# Sus scrofa LAP3 Cytosol aminopeptidase

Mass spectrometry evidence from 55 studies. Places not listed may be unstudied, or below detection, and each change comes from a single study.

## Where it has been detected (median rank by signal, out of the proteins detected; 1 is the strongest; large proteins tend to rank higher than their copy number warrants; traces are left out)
ileal contents | #5 of 270 (1 study)
pituitary gland | #65 of 6400 (1 study)
anterior pituitary cells | #100 of 6400 (1 study)
endometrium | #95 of 5100 (1 study)
kidney | #100 of 3300 (1 study)
jejunum | #110 of 3500 (1 study)
ileum | #110 of 3300 (1 study)
liver | #110 of 3700 (2 studies, 100 to 130)
lung | #110 of 2800 (2 studies, 46 to 160)
liver | #84 of 1500 (1 study)
lung lower lobe | #130 of 3200 (1 study)
lung upper lobe | #140 of 2900 (1 study)
lung | #210 of 4200 (2 studies, 200 to 220)
heart | #130 of 1400 (1 study)
right ventricle | #260 of 5000 (1 study)
jejunum | #130 of 1300 (1 study)
stomach pylorus | #200 of 3000 (1 study)
left ventricle | #280 of 5000 (1 study)
right atrium | #290 of 5200 (1 study)
duodenum | #250 of 3500 (1 study)
monocyte-derived macrophages (Sus scrofa with African swine fever virus) | #88 of 420 (2 studies, 82 to 95)
adenohypophysis | #230 of 2600 (1 study)
monocyte-derived macrophages | #58 of 170 (1 study)
monocyte-derived macrophages (Sus scrofa with Suid alphaherpesvirus 1) | #65 of 200 (1 study)
airway leukocytes | #230 of 2400 (1 study)
distal colon | #270 of 3200 (1 study)
pancreas | #390 of 6500 (2 studies, 340 to 440)
sperm | #200 of 1500 (2 studies, 190 to 200)
left atrium | #420 of 5200 (1 study)
sperm | #250 of 1700 (1 study)
cerebral cortex | #410 of 4600 (1 study)
cecum | #400 of 3500 (1 study)
WSL-R cells | #140 of 390 (1 study)
artery | #330 of 2100 (1 study)
heart left ventricle | #350 of 2400 (2 studies, 270 to 430)
proximal colon | #430 of 3500 (1 study)
heart | #310 of 1700 (3 studies, 290 to 340)
jejunum (Sus scrofa domesticus with Porcine epidemic diarrhea virus) | #270 of 1300 (1 study)
caudate nucleus | #560 of 5100 (1 study)
vocal fold | #310 of 1600 (1 study)
pancreatic ductal organoids | #740 of 8300 (1 study)
bladder urothelium | #180 of 490 (1 study)
skeletal muscle | #360 of 1800 (4 studies, 300 to 510)
stomach fundus | #470 of 2400 (1 study)
skeletal muscle (upper arm) | #390 of 1600 (1 study)
skeletal muscle (thigh) | #420 of 1700 (1 study)
small intestine submucosa | #370 of 1300 (1 study)
breast | #490 of 2200 (1 study)
WSL cells | #610 of 3300 (2 studies, 480 to 740)
peripheral blood mononuclear cells | #620 of 2800 (1 study)
granulosa cells | #740 of 3700 (2 studies, 510 to 970)
triceps brachii muscle | #380 of 950 (1 study)
biceps femoris muscle | #390 of 910 (1 study)
retina | #340 of 630 (2 studies, 270 to 410)
glomerulus | #510 of 1400 (1 study)
muscle satellite cells | #840 of 2700 (1 study)
IPEC-J2 cells (Sus scrofa with Salmonella enterica) | #1000 of 2100 (1 study)
IPEC-J2 cells | #1200 of 2000 (1 study)
fermented sausage (Sus scrofa with Lactococcus lactis) | #1200 of 1900 (1 study)
longissimus dorsi muscle | #2200 of 5100 (1 study)

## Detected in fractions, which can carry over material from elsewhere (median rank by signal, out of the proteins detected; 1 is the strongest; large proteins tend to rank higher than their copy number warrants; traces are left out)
liver, cytosol | #90 of 1300 (1 study)
kidney, cytosol | #120 of 1600 (1 study)
liver, microsomes | #120 of 1600 (1 study)
liver, microsomes | #180 of 1800 (1 study)
seminal plasma, extracellular vesicles | #250 of 1700 (3 studies, 240 to 270)
wastewater, soluble fraction (Homo sapiens with Sus scrofa with Gallus gallus with Bos taurus with Rattus norvegicus with Mus musculus) | #180 of 620 (1 study)
artery, decellularized extracellular matrix | #380 of 2400 (1 study)
gastric parietal cells, tubulovesicles | #620 of 2400 (1 study)

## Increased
blood plasma of female Yorkshire pigs depleted of abundant proteins, 36 h into the experiment; abdominal sepsis with early APRV vs sham laparotomy: 4.5x (n=4)

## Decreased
jejunum of 7-day-old piglets; PEDV infection vs uninfected control: 2.4x (n=7)
decellularized extracellular matrix from pig vocal fold vs native vocal fold tissue of pig; decellularized vs native tissue: 6.7x (n=6)

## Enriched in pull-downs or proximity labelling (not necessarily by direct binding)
GFP-trap pull-downs from wild boar lung WSL cells stably expressing GFP or CP204L-GFP; CP204L-GFP pull-down vs GFP alone, both infected with ASFV: 2.2x (n=4)

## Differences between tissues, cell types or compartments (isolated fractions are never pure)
gastrointestinal mucus of adult pig; jejunum vs proximal colon: 1.4x higher (n=3)